TP53I11 (Tumor protein p53-inducible protein 11), Homo sapiens (entries 1 to 212 of 424)

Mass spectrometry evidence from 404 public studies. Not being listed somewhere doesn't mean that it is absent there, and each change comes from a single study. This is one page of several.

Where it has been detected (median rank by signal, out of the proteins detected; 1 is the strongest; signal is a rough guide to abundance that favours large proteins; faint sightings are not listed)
hepatic stellate cells  no. 260 of 6400 (1 study)
T-REx-293 cells  no. 400 of 8900 (1 study)
double-positive cells  no. 600 of 5800 (1 study)
neurons  no. 650 of 5800 (1 study)
ABC-1 cells  no. 620 of 3300 (1 study)
cardiac fibroblasts  no. 690 of 3900 (1 study)
prostate cancer organoids  no. 930 of 7100 (1 study)
cortical plate  no. 650 of 2600 (1 study)
telencephalic organoids  no. 1000 of 5900 (1 study)
iPSC-derived cardiac cells  no. 1100 of 6800 (1 study)
patient-derived tumoroids  no. 1100 of 6600 (1 study)
meninges  no. 690 of 2400 (1 study)
mesenchymal stem cells  no. 1100 of 5100 (2 studies, 700 to 1500)
microglia  no. 1400 of 7200 (1 study)
iPSC-derived dopaminergic neurons  no. 1600 of 8800 (1 study)
induced neurons  no. 1300 of 5900 (5 studies, 330 to 2000)
sperm  no. 1200 of 4000 (5 studies, 980 to 1800)
neutrophils  no. 1000 of 3200 (3 studies, 420 to 1200)
cardiac endothelial cells  no. 1700 of 8400 (1 study)
CD4+ T cells  no. 1600 of 7700 (1 study)
iPSC-derived neurons  no. 1600 of 6900 (5 studies, 650 to 2000)
bone marrow mesenchymal stromal cells  no. 1300 of 4800 (2 studies, 660 to 2000)
diffuse intrinsic pontine glioma cells  no. 1000 of 2600 (1 study)
NCI-H660 cells  no. 2000 of 9500 (1 study)
myotubes  no. 1400 of 4800 (1 study)
pluripotent stem cell-derived neurons  no. 1300 of 4100 (1 study)
synovial fibroblasts  no. 1600 of 6000 (1 study)
skin fibroblasts  no. 1800 of 7300 (2 studies, 800 to 2800)
iPSC-derived cardiomyocytes  no. 1700 of 6000 (5 studies, 880 to 4200)
skin mast cells  no. 1200 of 2900 (1 study)
liver sinusoidal endothelial cells  no. 1800 of 6800 (1 study)
cultured adipocytes  no. 1700 of 6000 (1 study)
LS180 cells  no. 2300 of 11000 (1 study)
NBL-S cells  no. 1400 of 3900 (1 study)
iPSC-derived midbrain dopaminergic neurons  no. 1900 of 6800 (2 studies, 1100 to 2700)
blood neutrophils  no. 1400 of 3900 (8 studies, middle half 1200 to 1700)
glioblastoma cells  no. 1900 of 6900 (2 studies, 1600 to 2200)
mammary xenograft tumor (Homo sapiens with Mus musculus)  no. 2100 of 8100 (1 study)
metastatic tumor  no. 1100 of 2100 (1 study)
hESC-derived organoids  no. 2000 of 7200 (1 study)
ERα-CALUX cells  no. 1600 of 4700 (1 study)
LUHMES cells  no. 1600 of 4700 (2 studies, 1200 to 2100)
cancer-associated fibroblasts  no. 1900 of 6400 (1 study)
dermal fibroblasts  no. 1700 of 5300 (8 studies, middle half 1600 to 2000)
dentate gyrus  no. 1700 of 4900 (1 study)
lung endothelial cells  no. 2300 of 8500 (1 study)
NUGC-4 cells  no. 1200 of 2300 (1 study)
brown adipocytes  no. 1400 of 3100 (1 study)
iPSC-derived cortical neurons  no. 1800 of 5500 (2 studies, 1700 to 2000)
frontal lobe  no. 1400 of 3000 (1 study)
blood outgrowth endothelial cells  no. 2300 of 8300 (1 study)
RERF-LC-KJ cells  no. 1400 of 3300 (1 study)
neural stem cells  no. 2300 of 8400 (2 studies, 1000 to 3600)
MDA-MB-468 cells  no. 2700 of 11000 (1 study)
colon organoids  no. 2200 of 7500 (1 study)
iPSC-derived myoblasts  no. 2000 of 5700 (1 study)
3D bone model  no. 1600 of 3300 (1 study)
keratinocytes  no. 1700 of 3800 (3 studies, 900 to 1700)
cerebellum  no. 1700 of 3700 (3 studies, 1100 to 2100)
liver endothelial cells  no. 2500 of 8400 (1 study)
IMR-32 cells  no. 1500 of 3200 (1 study)
T47D cells  no. 1700 of 3800 (5 studies, 940 to 3000)
gingival fibroblasts (Homo sapiens with Human alphaherpesvirus 1)  no. 2000 of 5200 (1 study)
NCI-H292 cells  no. 2200 of 6000 (1 study)
endothelial colony forming cells  no. 2600 of 8300 (1 study)
colon goblet cells  no. 2300 of 6800 (1 study)
LNCaP cells  no. 2300 of 6400 (4 studies, 1700 to 4900)
HFF-1 cells  no. 2100 of 5400 (3 studies, 1500 to 3400)
brain organoids (Homo sapiens with Oropouche virus)  no. 2100 of 5200 (1 study)
breast tumor  no. 2000 of 4700 (4 studies, 1700 to 4100)
enteroids  no. 2300 of 6300 (1 study)
pheochromocytoma cells  no. 1800 of 3600 (1 study)
meningioma  no. 1400 of 2100 (1 study)
adipose tissue mast cells  no. 1600 of 3000 (1 study)
peripheral blood mononuclear cells  no. 2300 of 5900 (2 studies, 2000 to 2500)
iPSC-derived macrophages  no. 1800 of 3700 (3 studies, 1800 to 5500)
kidney endothelial cells  no. 2800 of 8500 (1 study)
HPAF-II cells  no. 2100 of 4900 (1 study)
lung  no. 2300 of 5800 (5 studies, 1100 to 4200)
valve interstitial cells  no. 2600 of 7600 (1 study)
temporal cortex  no. 2100 of 4800 (2 studies, 2000 to 2200)
OE19 cells  no. 1700 of 3200 (1 study)
colon mucosa  no. 2100 of 4600 (2 studies, 2000 to 2100)
KGN cells  no. 2000 of 4100 (3 studies, 1200 to 2400)
SK-N-BE(2) cells  no. 2600 of 6600 (2 studies, 2400 to 2700)
HFE145 cells  no. 1500 of 2400 (1 study)
NB4 cells  no. 2200 of 4900 (2 studies, 1900 to 2600)
mature monocyte-derived dendritic cells  no. 2000 of 3800 (1 study)
cerebral organoids  no. 2500 of 6100 (6 studies, 1800 to 3400)
stem cell-derived islets  no. 2200 of 4700 (1 study)
right atrial appendage  no. 2000 of 3900 (1 study)
TT cells  no. 2900 of 8100 (1 study)
U2OS cells  no. 2600 of 6600 (9 studies, middle half 2100 to 3000)
chronic lymphocytic leukemia cells  no. 2100 of 4000 (2 studies, 1600 to 2600)
visceral adipose tissue  no. 1600 of 2500 (1 study)
Jurkat cells  no. 2700 of 7000 (6 studies, 1500 to 3700)
monocyte-derived mature dendritic cells (Homo sapiens with Human alphaherpesvirus 1)  no. 2100 of 3900 (1 study)
KURAMOCHI cells  no. 2400 of 5100 (1 study)
bronchoalveolar lavage fluid  no. 2300 of 4600 (1 study)
MUTZ-3 cells  no. 2200 of 4200 (1 study)
monocyte-derived mature dendritic cells  no. 2100 of 3900 (1 study)
MKN45 cells  no. 1700 of 2400 (1 study)
monocyte-derived mature dendritic cells (Homo sapiens with Human alphaherpesvirus 2)  no. 2100 of 3900 (1 study)
mature monocyte-derived dendritic cells (Homo sapiens with human herpesvirus 1)  no. 2100 of 3800 (1 study)
nasal epithelium ALI culture  no. 2200 of 4300 (1 study)
PC-3 cells  no. 2500 of 5400 (2 studies, 730 to 4300)
skeletal muscle myotubes  no. 2000 of 3600 (1 study)
induced pluripotent stem cells  no. 3100 of 7700 (12 studies, middle half 2300 to 3700)
nasal epithelium ALI culture (Homo sapiens with Severe acute respiratory syndrome coronavirus 2)  no. 2300 of 4300 (1 study)
osteoblasts  no. 3000 of 7100 (1 study)
colorectal tumor  no. 3200 of 8000 (2 studies, 2400 to 3900)
BT-474 cells  no. 3100 of 8000 (2 studies, 2900 to 3400)
cortical organoids  no. 2500 of 4900 (4 studies, 2200 to 2900)
HT-29 cells  no. 3200 of 8300 (4 studies, 1600 to 4300)
mature monocyte-derived dendritic cells (Homo sapiens with human herpesvirus 2)  no. 2200 of 3800 (1 study)
MCF-7 cells  no. 2900 of 6400 (19 studies, middle half 1800 to 4100)
lung tumor  no. 3000 of 6800 (2 studies, 1700 to 4200)
monocyte-derived macrophages  no. 2600 of 5000 (4 studies, 1600 to 3700)
kidney organoids  no. 2400 of 4200 (1 study)
Hs 578T cells  no. 2800 of 5800 (1 study)
medulloblastoma  no. 3300 of 8200 (1 study)
LPS141 cells  no. 3000 of 6600 (1 study)
OE33 cells  no. 2200 of 3700 (1 study)
cardiac organoids  no. 3000 of 6600 (1 study)
cardiac microtissue  no. 2100 of 3300 (1 study)
H441 cells  no. 3200 of 7700 (2 studies, 3000 to 3500)
medulloblastoma tumor  no. 3300 of 8300 (1 study)
temporal lobe  no. 2300 of 3800 (1 study)
SK-N-BE(2) cells (Homo sapiens with Human alphaherpesvirus 3)  no. 2800 of 5600 (1 study)
A549-ACE2 cells  no. 2800 of 5700 (1 study)
skin tumor  no. 3000 of 6500 (1 study)
iPSC-derived neuronal cells  no. 3300 of 7600 (1 study)
RS4;11 cells  no. 2900 of 5800 (1 study)
22Rv1 cells  no. 3100 of 6700 (3 studies, 2100 to 4800)
NT2-D1 cells  no. 2600 of 4800 (1 study)
colorectal cancer organoids  no. 3000 of 6300 (2 studies, 2400 to 3700)
olfactory mucosa  no. 2200 of 3300 (1 study)
placenta barrier model  no. 3200 of 7000 (1 study)
right atrium  no. 2800 of 5200 (2 studies, 2300 to 3200)
COR-L24 cells  no. 3500 of 8500 (1 study)
neural progenitor cells  no. 3300 of 7300 (3 studies, 960 to 5000)
low-density neutrophils  no. 2200 of 3200 (1 study)
intestinal organoid monolayers (Homo sapiens with microbial community)  no. 3100 of 6300 (1 study)
pancreatic tumor epithelium  no. 2200 of 3200 (1 study)
midbrain organoids  no. 2600 of 4400 (2 studies, 1600 to 3500)
colon  no. 2600 of 4400 (4 studies, 960 to 4100)
granulosa cells  no. 2900 of 5700 (1 study)
iPS cells  no. 2400 of 3800 (4 studies, 1800 to 3600)
OVCAR-3 cells  no. 3600 of 8700 (2 studies, 3100 to 4200)
glioblastoma tumor  no. 2200 of 3100 (1 study)
MFM223 and MDA-MB-231 cells  no. 3300 of 6900 (1 study)
brain endothelial cells  no. 3600 of 8500 (1 study)
induced hepatocytes  no. 3000 of 5900 (1 study)
A549 cells  no. 3400 of 7500 (10 studies, middle half 3100 to 4100)
gastric cancer cell lines  no. 3400 of 7500 (1 study)
HUVEC  no. 3700 of 8500 (3 studies, 3000 to 3900)
neuroblastoma cells  no. 2500 of 3800 (1 study)
A549-ACE2 cells (Homo sapiens with Severe acute respiratory syndrome-related coronavirus)  no. 3000 of 5700 (1 study)
iPSC-derived midbrain progenitor cells  no. 3300 of 6700 (1 study)
MDA-MB-231 cells  no. 3600 of 8200 (2 studies, 2600 to 4700)
A549-ACE2 cells (Homo sapiens with Severe acute respiratory syndrome coronavirus 2)  no. 3100 of 5700 (1 study)
U-937 cells  no. 2900 of 5100 (2 studies, 2200 to 3600)
MCF7 and T47D cells  no. 3500 of 7400 (1 study)
occipital cortex  no. 2500 of 3800 (1 study)
pancreas  no. 3300 of 6200 (1 study)
A673 cells  no. 3300 of 6300 (1 study)
MCF10A cells  no. 3700 of 7800 (2 studies, 3400 to 4000)
embryoid bodies  no. 2900 of 4700 (1 study)
PANC-1 cells  no. 3600 of 7200 (4 studies, 2900 to 3900)
HCC1937 cells  no. 2700 of 4100 (1 study)
iPSC-derived cardioids  no. 2800 of 4600 (1 study)
LX-2 cells  no. 3600 of 7300 (2 studies, 2700 to 4600)
transplanted colon organoids  no. 2900 of 4700 (1 study)
lentoid bodies  no. 4000 of 8700 (1 study)
EBC-1 cells  no. 3600 of 7100 (1 study)
trophoblast stem cells  no. 3100 of 5200 (2 studies, 2800 to 3400)
umbilical vein endothelial cells  no. 3300 of 5600 (2 studies, 2900 to 3600)
head and neck squamous cell carcinoma tumor  no. 4200 of 9200 (1 study)
SH-SY5Y cells  no. 3800 of 7500 (3 studies, 2600 to 5800)
GP2d cells  no. 3700 of 6700 (1 study)
LGG275 astrocytoma cells  no. 3300 of 5300 (1 study)
aortic endothelial cells  no. 4100 of 8600 (1 study)
SKM-1 cells  no. 3500 of 6000 (1 study)
astrocytes  no. 3400 of 5600 (1 study)
KYSE-270 cells  no. 4100 of 8300 (1 study)
bile duct  no. 3100 of 4600 (1 study)
A549 cells (Homo sapiens with Influenza A virus)  no. 4300 of 8800 (2 studies, 4000 to 4500)
stem cell-derived cerebral organoids  no. 3400 of 5600 (1 study)
SW1990 cells  no. 3900 of 7000 (1 study)
frontal cortex  no. 3400 of 5500 (2 studies, 2600 to 4200)
intestinal epithelial cell monolayers  no. 3400 of 5500 (1 study)
cholangiocytes  no. 4000 of 7500 (1 study)
thoracic aorta  no. 3800 of 6800 (1 study)
SU.86.86 cells  no. 4100 of 7900 (1 study)
HFFF-TERT fibroblasts (Homo sapiens with Vaccinia virus)  no. 3900 of 6900 (2 studies, 3800 to 4000)
iPSC-derived microglia  no. 3300 of 5000 (2 studies, 2100 to 4500)
exocrine pancreas  no. 3600 of 5800 (2 studies, 3200 to 3900)
iPSC-derived neural cells  no. 4300 of 8300 (1 study)
esophagus  no. 3700 of 5900 (2 studies, 3300 to 4000)
HFFF-TERT fibroblasts  no. 3900 of 6900 (2 studies, 3900 to 4000)
skin  no. 3500 of 5400 (1 study)
astrocytes (Homo sapiens with Human immunodeficiency virus 1 with Severe acute respiratory syndrome coronavirus 2)  no. 3600 of 5600 (1 study)
pluripotent stem cells  no. 3600 of 5600 (1 study)
astrocytes (Homo sapiens with Severe acute respiratory syndrome coronavirus 2)  no. 3600 of 5600 (1 study)
brain microvascular endothelial cells  no. 3700 of 5900 (2 studies, 2400 to 5000)
HCT116 cells  no. 3900 of 6600 (6 studies, 3500 to 5700)
NCI-H1975 cells  no. 4300 of 7900 (1 study)
ovarian tumor  no. 4200 of 7300 (3 studies, 4000 to 4200)
HEK293 cells  no. 4200 of 7100 (9 studies, middle half 2800 to 4700)
left atrium  no. 3600 of 5300 (1 study)
LS174T cells  no. 3800 of 6000 (1 study)
Huh7 cells  no. 4300 of 7300 (2 studies, 4000 to 4600)